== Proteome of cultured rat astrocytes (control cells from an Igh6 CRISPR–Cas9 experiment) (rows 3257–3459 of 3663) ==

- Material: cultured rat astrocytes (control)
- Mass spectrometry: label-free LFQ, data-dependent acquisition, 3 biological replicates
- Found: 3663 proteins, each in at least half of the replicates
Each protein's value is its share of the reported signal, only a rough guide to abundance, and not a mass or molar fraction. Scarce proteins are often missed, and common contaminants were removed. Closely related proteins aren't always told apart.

Focadhesin (Focad) [F1LU27]: 9.3 ppm; Glycogen [starch] synthase, muscle (Gys1) [A2RRU1]: 9.3 ppm; tRNA-t(6)A37 methylthiotransferase (Cdkal1) [K9N0M9]: 9.3 ppm; Density-regulated protein (Denr) [B0BNB2]: 9.3 ppm, seen in 2 of 3; Arylsulfatase B (Arsb) [P50430]: 9.3 ppm, seen in 2 of 3; Thioredoxin reductase-like selenoprotein T (Selenot) [Q1H5H1]: 9.3 ppm; Lysosomal phospholipase A and acyltransferase (Pla2g15) [Q675A5]: 9.3 ppm; Mitofusin-1 (Mfn1) [Q8R4Z9]: 9.3 ppm; Serine-protein kinase ATM (Atm) [D4ACL8]: 9.3 ppm; KRR1 small subunit processome component (Krr1) [A1A5R3]: 9.2 ppm, seen in 2 of 3; Polyadenylate-binding protein-interacting protein 2 (Paip2) [Q6AXZ0]: 9.2 ppm; P2X purinoceptor 4 (P2rx4) [P51577]: 9.2 ppm; Ubiquitin-conjugating enzyme E2 G1 (Ube2g1) [P62255]: 9.2 ppm; Ufm1-specific protease 2 (Ufsp2) [Q5XIB4]: 9.2 ppm; CST complex subunit STN1 (Stn1) [Q6AYD2]: 9.1 ppm; Glycerol-3-phosphate dehydrogenase (Gpd1l) [D3ZAP9]: 9.1 ppm, seen in 2 of 3; Mediator of RNA polymerase II transcription subunit 15 (Med15) [G3V684]: 9.1 ppm; EKC/KEOPS complex subunit Tprkb (Tprkb) [Q5PQR8]: 9.1 ppm; Exocyst complex component 1 (Exoc1) [Q4V8H2]: 9.1 ppm; tRNA (adenine(58)-N(1))-methyltransferase non-catalytic subunit TRM6 (Trmt6) [D3ZVK3]: 9.1 ppm.
BRCA1 interacting helicase 1 (Ints2) [A0A096MJ28]: 9 ppm; PX domain-containing protein kinase-like protein (Pxk) [Q4FZZ1]: 9 ppm, seen in 2 of 3; Kin of IRRE-like protein 1 (Kirrel1) [Q6X936]: 9 ppm; Zinc finger CCCH-type containing 7B (Zc3h7b) [A0A0G2K214]: 9 ppm; TBC1 domain family member 9B (Tbc1d9b) [F1LRL4]: 9 ppm; Integrator complex subunit 14 (Ints14) [Q66H58]: 9 ppm; Solute carrier family 2, facilitated glucose transporter member 3 (Slc2a3) [Q07647]: 9 ppm, seen in 2 of 3; Rbm7 protein (Rbm7) [B2RZ14]: 9 ppm, seen in 2 of 3; RNA methyltransferase (Mepce) [G3V656]: 9 ppm; Uprt [D4ABC7]: 9 ppm; StAR-related lipid transfer protein 5 (Stard5) [D3ZN38]: 8.9 ppm; Telomeric repeat-binding factor (Terf2) [D3ZJF7]: 8.9 ppm; Mothers against decapentaplegic homolog 4 (Smad4) [O70437]: 8.9 ppm, seen in 2 of 3; Tyrosine-protein kinase (Jak1) [G3V9W2]: 8.9 ppm; Conserved oligomeric Golgi complex subunit 1 (Cog1) [B5DFI1]: 8.8 ppm; U3 small nucleolar RNA-associated protein 4 homolog (Utp4) [Q5I0C9]: 8.8 ppm; Mitochondrial ribosomal protein L58 (Mrpl58) [D3ZDP2]: 8.8 ppm, seen in 2 of 3; Atlastin GTPase 2 (Atl2) [F1LQ09]: 8.7 ppm; Heme-binding protein 2 (Hebp2) [D3ZHC4]: 8.7 ppm; [histone H3]-lysine(9) N-methyltransferase (Ehmt2) [Q6MG72]: 8.7 ppm.
Molybdopterin synthase catalytic subunit (Mocs2) [Q6AY59]: 8.7 ppm, seen in 2 of 3; Inositol 1,4,5-trisphosphate-gated calcium channel ITPR1 (Itpr1) [P29994]: 8.7 ppm; Sec1 family domain containing 2 (Scfd2) [Q5U2R9]: 8.7 ppm; Conserved oligomeric Golgi complex subunit 2 (Cog2) [D3ZT01]: 8.7 ppm; Exostosin glycosyltransferase 2 (Ext2) [E9PTT2]: 8.6 ppm; Tyrosine-protein phosphatase non-receptor type 9 (Ptpn9) [Q641Z2]: 8.6 ppm; non-specific serine/threonine protein kinase (Srpk2) [B1WBT4]: 8.6 ppm; Armadillo repeat-containing protein 1 (Armc1) [B0BN83]: 8.6 ppm; ATP-dependent RNA helicase DDX54 (Ddx54) [D3ZHY6]: 8.6 ppm; Cytosolic phospholipase A2 (Pla2g4a) [P50393]: 8.6 ppm; Vacuolar protein sorting-associated protein 53 homolog (Vps53) [B4F763]: 8.6 ppm; BSD domain containing 1 (Bsdc1) [D4A3M7]: 8.5 ppm; GPN-loop GTPase (Gpn1) [B1WBZ7]: 8.5 ppm; Pre-mRNA-processing factor 17 (Cdc40) [B2RYC1]: 8.5 ppm; Nuclease EXOG, mitochondrial (Exog) [D3ZTW9]: 8.5 ppm; Nuclear factor NF-kappa-B p105 subunit (Nfkb1) [Q63369]: 8.5 ppm, seen in 2 of 3; Synaptojanin-2-binding protein (Synj2bp) [Q9WVJ4]: 8.5 ppm, seen in 2 of 3; Otud7b [D3ZH40]: 8.5 ppm; Calcium homeostasis modulator protein 2 (Calhm2) [Q5RJQ8]: 8.4 ppm; Rtf1, Paf1/RNA polymerase II complex component, homolog (S. cerevisiae) (Rtf1) [D3ZLH8]: 8.4 ppm, seen in 2 of 3.
A0A0G2K7S2: 8.4 ppm; Ubiquinol-cytochrome-c reductase complex assembly factor 2 (Uqcc2) [B5DFN3]: 8.3 ppm, seen in 2 of 3; Exosome complex component RRP45 (Exosc9) [Q4QR75]: 8.3 ppm, seen in 2 of 3; Apoptosis-associated speck-like protein containing a CARD (Pycard) [Q8CHK8]: 8.3 ppm; Meiosis regulator and mRNA stability factor 1 (Marf1) [Q8VIG2]: 8.3 ppm, seen in 2 of 3; Grancalcin (Gca) [D3ZYI0]: 8.3 ppm; receptor protein-tyrosine kinase (Ddr2) [B1WC09]: 8.3 ppm, seen in 2 of 3; Solute carrier family 12 member 7 (Slc12a7) [Q5RK27]: 8.3 ppm; 5'-3' exoribonuclease 1 (Xrn1) [D4ABN8]: 8.3 ppm; DNA polymerase delta subunit 3 (Pold3) [Q4V7D0]: 8.2 ppm, seen in 2 of 3; Choline transporter-like protein 1 (Slc44a1) [Q8VII6]: 8.2 ppm; Histidine protein methyltransferase 1 homolog (Mettl18) [Q4KM84]: 8.2 ppm; Cdc42 effector protein 2 (Cdc42ep2) [Q5PQP4]: 8.2 ppm; Tyrosine-protein phosphatase non-receptor type 2 (Ptpn2) [P35233]: 8.2 ppm, seen in 2 of 3; Basonuclin zinc finger protein 2 (Bnc2) [A0A0G2KB20]: 8.1 ppm; RIKEN cDNA 2510039O18 gene like (2510039O18Rikl) [D3ZLT7]: 8.1 ppm; separase (Espl1) [D3ZDT7]: 8.1 ppm; Zinc finger protein 638 (Zfp638) [D4A0U3]: 8.1 ppm; DNA-directed RNA polymerase I subunit RPA1 (Polr1a) [O54889]: 8.1 ppm; Integrator complex subunit 9 (Ints9) [F1M365]: 8 ppm.
Aurora kinase A (Aurka) [P59241]: 8 ppm; BLOC-2 complex member HPS6 (Hps6) [Q7M733]: 8 ppm, seen in 2 of 3; Rho guanine nucleotide exchange factor 12 (Arhgef12) [D3ZYR0]: 8 ppm; 2-iminobutanoate/2-iminopropanoate deaminase (Rida) [P52759]: 8 ppm, seen in 2 of 3; Vir like m6A methyltransferase associated (Virma) [D3ZKC9]: 8 ppm; Presequence translocase associated motor 16 (Pam16) [D3ZZV1]: 8 ppm, seen in 2 of 3; Solute carrier family 12 member 2 (Slc12a2) [E9PTX9]: 7.9 ppm, seen in 2 of 3; MARCKS-related protein (Marcksl1) [Q9EPH2]: 7.9 ppm; Unconventional myosin-IXb (Myo9b) [Q63358]: 7.9 ppm, seen in 2 of 3; Calcium uptake protein 1, mitochondrial (Micu1) [Q6P6Q9]: 7.9 ppm, seen in 2 of 3; Large ribosomal subunit protein mL46 (Mrpl46) [Q5RK00]: 7.9 ppm, seen in 2 of 3; Rpp25l [B0BMX6]: 7.8 ppm; Exocyst complex component 3 (Exoc3) [Q62825]: 7.8 ppm; CDKN2A-interacting protein (Cdkn2aip) [Q5U2X0]: 7.8 ppm; DNA 5'-3' helicase (Ercc2) [D3ZEG9]: 7.8 ppm; Pyruvate dehydrogenase phosphatase regulatory subunit, mitochondrial (Pdpr) [D3ZXA6]: 7.8 ppm, seen in 2 of 3; Zinc finger, SWIM-type containing 8 (Zswim8) [A0A0G2K9R0]: 7.8 ppm; RNA helicase (Rig1) [D4ADT5]: 7.8 ppm, seen in 2 of 3; UDP-glucuronic acid decarboxylase 1 (Uxs1) [Q5PQX0]: 7.8 ppm; Alpha-mannosidase (Man2a2) [A0A0G2JWG1]: 7.8 ppm.
Regulator of microtubule dynamics protein 3 (Rmdn3) [Q66H15]: 7.7 ppm; ATP-dependent RNA helicase (Ddx31) [G3V9V8]: 7.7 ppm; DDB1 and CUL4 associated factor 1 (Dcaf1) [D3ZKB7]: 7.7 ppm; Peroxisomal membrane protein PEX14 (Pex14) [Q642G4]: 7.7 ppm, seen in 2 of 3; Mitogen-activated protein kinase 8 (Mapk8) [P49185]: 7.7 ppm; TOX high mobility group box family member 4 (Tox4) [Q99PM1]: 7.6 ppm; Pre-mRNA-splicing factor ISY1 homolog (Isy1) [Q6AYB3]: 7.6 ppm; ATP synthase mitochondrial F1 complex assembly factor 2 (Atpaf2) [D3ZTW7]: 7.6 ppm, seen in 2 of 3; Oxysterol-binding protein (Osbpl2) [Q5BK47]: 7.6 ppm; Cytoplasmic dynein 2 heavy chain 1 (Dync2h1) [Q9JJ79]: 7.5 ppm, seen in 2 of 3; Alpha- and gamma-adaptin-binding protein p34 (Aagab) [Q9R0Z7]: 7.5 ppm; Diphosphoinositol polyphosphate phosphohydrolase 1 (Nudt3) [Q566C7]: 7.5 ppm, seen in 2 of 3; AFG3 (ATPase family gene 3)-like 1 (Afg3l1) [D3ZZ20]: 7.5 ppm, seen in 2 of 3; Polyribonucleotide nucleotidyltransferase 1, mitochondrial (Pnpt1) [G3V6G7]: 7.5 ppm, seen in 2 of 3; [Pyruvate dehydrogenase [acetyl-transferring]]-phosphatase 1, mitochondrial (Pdp1) [O88483]: 7.5 ppm; UTP6 small subunit processome component (Utp6) [F1M805]: 7.4 ppm; Cell division cycle protein 20 homolog (Cdc20) [Q62623]: 7.4 ppm; Multiple epidermal growth factor-like domains protein 9 (Megf9) [D4A3L3]: 7.4 ppm, seen in 2 of 3; Torsin-1A (Tor1a) [Q68G38]: 7.4 ppm, seen in 2 of 3; Protein prenyltransferase alpha subunit repeat containing 1 (Ptar1) [D3ZWG9]: 7.4 ppm.
Ectonucleotide pyrophosphatase/phosphodiesterase family member 1 (Enpp1) [Q924C3]: 7.4 ppm; L-aminoadipate-semialdehyde dehydrogenase-phosphopantetheinyl transferase (Aasdhppt) [B2RYJ4]: 7.4 ppm; Ribosomal RNA processing 1 (Rrp1) [Q5M9F3]: 7.3 ppm; GH3 domain containing (Ghdc) [D3ZX06]: 7.3 ppm, seen in 2 of 3; Oxaloacetate tautomerase Fahd2a, mitochondrial (Fahd2a) [B2RYW9]: 7.3 ppm, seen in 2 of 3; ATP-dependent RNA helicase DHX8 (Dhx8) [A0A0G2K283]: 7.3 ppm; Psmg4 protein (Psmg4) [B2RZB8]: 7.3 ppm, seen in 2 of 3; Bak1 [Q9JK59]: 7.2 ppm, seen in 2 of 3; Zinc finger and BTB domain-containing protein 7A (Zbtb7a) [Q9QZ48]: 7.2 ppm; Formin-like 3 (Fmnl3) [A0A0G2JXC2]: 7.2 ppm; Ras and Rab interactor 1 (Rin1) [P97680]: 7.2 ppm; Neurogenic locus notch homolog protein 3 (Notch3) [Q9R172]: 7.2 ppm, seen in 2 of 3; NADH-ubiquinone oxidoreductase chain 1 (Mt-nd1) [P03889]: 7.2 ppm; RRP15-like protein (Rrp15) [Q5M947]: 7.2 ppm, seen in 2 of 3; Nucleolar complex protein 3 homolog (Noc3l) [D4AB23]: 7.1 ppm; RALBP1 associated Eps domain containing 1 (Reps1) [A0A0G2JZY3]: 7.1 ppm; Ppp2r5c [D4A1A5]: 7.1 ppm, seen in 2 of 3; Ccnt1 [D3ZC98]: 7.1 ppm, seen in 2 of 3; Nucleolar protein 7 (Nol7) [D3ZAQ6]: 7.1 ppm; Nuclear envelope pore membrane protein POM 121 (Pom121) [P52591]: 7 ppm, seen in 2 of 3.
ArfGAP with GTPase domain, ankyrin repeat and PH domain 3 (Agap3) [U6A022]: 7 ppm; RGD1565685 protein (Cxhxorf38) [B1WBZ6]: 7 ppm; Mitogen-activated protein kinase 9 (Mapk9/Mapk10) [P49186]: 7 ppm; SP100 nuclear antigen (Sp100) [Q5XI80]: 7 ppm; Peter pan homolog (Ppan) [Q5FVQ2]: 7 ppm; Melanoma-associated antigen D1 (Maged2) [Q9EPI7]: 7 ppm; Equilibrative nucleoside transporter 3 (Slc29a3) [Q80WK7]: 7 ppm, seen in 2 of 3; Euchromatic histone lysine methyltransferase 1 (Ehmt1) [D4A005]: 7 ppm; Pumilio RNA-binding family member 2 (Pum2) [A0A0G2K8F9]: 7 ppm, seen in 2 of 3; Tyrosine--tRNA ligase, mitochondrial (Yars2) [Q5I0L3]: 7 ppm; E74 like ETS transcription factor 2 (Elf2) [Q5XIS3]: 6.9 ppm; Cilia- and flagella-associated protein 36 (Cfap36) [Q4V8E4]: 6.9 ppm; Selenocysteine lyase (Scly) [Q68FT9]: 6.9 ppm; mRNA export factor GLE1 (Gle1) [Q4KLN4]: 6.9 ppm; Pre-mRNA-splicing factor CWC22 homolog (Cwc22) [F1LY38]: 6.9 ppm; Kinetochore protein NDC80 (Ndc80) [F7F189]: 6.9 ppm, seen in 2 of 3; SLAIN motif family, member 2 (Slain2) [G3V6A2]: 6.8 ppm, seen in 2 of 3; Large ribosomal subunit protein mL43 (Mrpl43) [D3ZXF8]: 6.8 ppm, seen in 2 of 3; Cytoplasmic tRNA 2-thiolation protein 2 (Ctu2) [Q3B7U4]: 6.8 ppm; WD repeat-containing protein 7 (Wdr7) [Q9ERH3]: 6.8 ppm, seen in 2 of 3.
Bms1 protein (Bms1) [B2GV18]: 6.7 ppm; Ribosomal oxygenase 2 (Riox2) [Q8CFC1]: 6.7 ppm, seen in 2 of 3; MICOS complex subunit (Apoo) [M0R7V3]: 6.7 ppm, seen in 2 of 3; RNA-binding protein Musashi homolog 1 (Msi1) [Q8K3P4]: 6.7 ppm, seen in 2 of 3; DNA polymerase epsilon 4, accessory subunit (Pole4) [B2RYN4]: 6.7 ppm; Probable ATP-dependent RNA helicase DDX49 (Ddx49) [E9PTF0]: 6.7 ppm; SKA complex subunit 3 (Ska3) [B2GUZ2]: 6.7 ppm, seen in 2 of 3; Nuclear receptor co-repressor 1 (Ncor1) [A0A0G2K2B4]: 6.7 ppm, seen in 2 of 3; A0A0G2JTW1: 6.7 ppm; BolA-like protein 1 (Bola1) [Q06C60]: 6.7 ppm, seen in 2 of 3; WIZ zinc finger (Wiz) [D3ZQQ2]: 6.6 ppm, seen in 2 of 3; Caspase-2 (Casp2) [P55215]: 6.6 ppm, seen in 2 of 3; Mediator of RNA polymerase II transcription subunit 14 (Med14) [D4A020]: 6.6 ppm; DNA-directed RNA polymerase III subunit RPC6 (Polr3f) [D3ZQ56]: 6.6 ppm; N-acetylgalactosamine kinase (Galk2) [Q5XIG6]: 6.6 ppm, seen in 2 of 3; Wolframin (Wfs1) [Q9JLT5]: 6.6 ppm, seen in 2 of 3; Fatty acid-binding protein 5 (Fabp5) [P55053]: 6.6 ppm, seen in 2 of 3; Protein HTATIP2 (Htatip2) [B0BNF8]: 6.6 ppm, seen in 2 of 3; Vacuolar ATPase assembly protein VMA22 (Ccdc115) [B2GV96]: 6.6 ppm; Ribosome biogenesis regulatory protein homolog (Rrs1) [A1A5P2]: 6.6 ppm, seen in 2 of 3.
Tapbpl [D4A6L1]: 6.6 ppm, seen in 2 of 3; Beta-1,4-galactosyltransferase (B4galt1) [G3V722]: 6.5 ppm; Family with sequence similarity 76, member A (Fam76a) [D3ZEU8]: 6.5 ppm, seen in 2 of 3; Exportin-6 (Xpo6) [G3V858]: 6.5 ppm; GMP reductase 1 (Gmpr) [Q9Z244]: 6.4 ppm, seen in 2 of 3; Transmembrane protein 106B (Tmem106b) [Q6AYA5]: 6.4 ppm, seen in 2 of 3; LisH domain-containing protein ARMC9 (Armc9) [A1A5P5]: 6.3 ppm; Kinesin-like protein KIFC1 (Kifc1) [Q5XI63]: 6.3 ppm, seen in 2 of 3; U6 snRNA-associated Sm-like protein LSm1 (Lsm1) [D3ZWB1]: 6.3 ppm, seen in 2 of 3; Mediator of RNA polymerase II transcription subunit 1 (Med1) [D3ZRN2]: 6.3 ppm, seen in 2 of 3; SPATS2-like protein (Spats2l) [Q5U2T3]: 6.2 ppm, seen in 2 of 3; Kinesin-like protein (Kif3b) [D3ZI07]: 6.2 ppm; Adhesion G protein-coupled receptor L2 (Adgrl2) [O88923]: 6.2 ppm, seen in 2 of 3; Vav guanine nucleotide exchange factor 3 (Vav3) [F1LWB1]: 6.2 ppm; Sphingomyelin phosphodiesterase (Smpd1) [Q5XIA6]: 6.2 ppm, seen in 2 of 3; Gamma-tubulin complex component (Tubgcp5) [D4A2A9]: 6.2 ppm, seen in 2 of 3; Kinesin heavy chain isoform 5C (Kif5c) [P56536]: 6.1 ppm; Protein PALS1 (Pals1) [B4F7E7]: 6.1 ppm; Mesoderm-specific transcript homolog protein (Mest) [Q6P5P5]: 6.1 ppm; Cleavage and polyadenylation specificity factor subunit 4 (Cpsf4) [Q5FVR7]: 6.1 ppm, seen in 2 of 3.
T-cell immunomodulatory protein (Itfg1) [Q8R4E1]: 6.1 ppm; Sortilin (Sort1) [O54861]: 6.1 ppm; non-specific serine/threonine protein kinase (Rps6ka5) [A0A0G2K366]: 6 ppm.